# PF3D7_1010700 Dolichyl-phosphate-mannose--protein mannosyltransferase, putative, Plasmodium falciparum

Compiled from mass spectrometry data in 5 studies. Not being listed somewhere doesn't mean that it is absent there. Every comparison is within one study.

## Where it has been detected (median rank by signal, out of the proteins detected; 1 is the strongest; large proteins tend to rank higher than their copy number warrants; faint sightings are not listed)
gametocytes: #220 of 4300 (1 study)
cultured cells: #530 of 3800 (2 studies, 480 to 590)
asexual blood stage (Plasmodium falciparum with Homo sapiens): #770 of 5900 (1 study)
stage V gametocytes: #520 of 2300 (1 study)
cultured cells (Plasmodium falciparum with Homo sapiens): #640 of 2500 (1 study)